Leucine-rich repeats and immunoglobulin-like domains protein 2 (Lrig2) in Rattus norvegicus [D3ZQV2]

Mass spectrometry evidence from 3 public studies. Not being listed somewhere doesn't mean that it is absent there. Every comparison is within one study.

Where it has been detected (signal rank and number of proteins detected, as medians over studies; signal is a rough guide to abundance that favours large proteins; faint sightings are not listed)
cultured neuronal cells — rank 2700 of 6300 (1 study)
INS-1E cells — rank 3500 of 10000 (1 study)

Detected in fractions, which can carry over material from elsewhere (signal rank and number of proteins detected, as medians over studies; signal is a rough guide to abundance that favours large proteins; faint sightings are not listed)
INS-1E cells, membranes — rank 2000 of 9300 (1 study)

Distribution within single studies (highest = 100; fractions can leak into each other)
fractions of INS-1E cells: membranes 100, nucleus 57, whole 46

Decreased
3 days of differentiation vs undifferentiated myoblasts — membrane-enriched fraction of rat L6 myoblast cell line differentiated into myotubes — 1.3× (n=3)
7-day myotubes vs undifferentiated myoblasts — membrane-enriched fraction of rat L6 myoblast cell line differentiated into myotubes — 1.4× (n=3)

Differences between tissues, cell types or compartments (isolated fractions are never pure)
membrane fraction vs total lysate — Rattus norvegicus INS-1E cells — 1.7× higher (n=3)